== Acat2, Uncharacterized protein in Drosophila melanogaster ==

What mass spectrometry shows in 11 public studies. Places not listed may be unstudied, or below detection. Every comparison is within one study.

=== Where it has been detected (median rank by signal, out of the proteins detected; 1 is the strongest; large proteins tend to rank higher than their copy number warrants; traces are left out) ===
S2R+ cells; no. 830 of 4200 (1 study)
prepupa; no. 1200 of 6900 (1 study)
S2 cells; no. 580 of 1400 (1 study)
S2 cells (Drosophila melanogaster with Cricket paralysis virus); no. 600 of 1400 (1 study)
head; no. 1300 of 5800 (2 studies, 1100 to 1500)
testis; no. 1500 of 5700 (1 study)
embryo; no. 840 of 1600 (1 study)
midgut; no. 1100 of 2400 (1 study)
larva; no. 1800 of 5100 (2 studies)

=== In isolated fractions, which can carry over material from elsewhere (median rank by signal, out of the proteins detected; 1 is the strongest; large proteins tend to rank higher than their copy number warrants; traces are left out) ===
L2-4 cells, cytoplasm; no. 280 of 3300 (1 study)
L2-4 cells, membranes; no. 530 of 3900 (1 study)
L2-4 cells, soluble nuclear extract; no. 570 of 3800 (1 study)
L2-4 cells, chromatin; no. 620 of 3400 (1 study)

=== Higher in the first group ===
P. entomophila infection (6 h) vs uninfected [dissected guts of adult male Drosophila melanogaster]: 1.6-fold (n=5)
P. entomophila infection (16 h) vs uninfected [dissected guts of adult male Drosophila melanogaster]: 1.9-fold (n=5)
P. entomophila infection (16 h) vs uninfected [dissected guts of adult female Drosophila melanogaster]: 2.3-fold (n=5)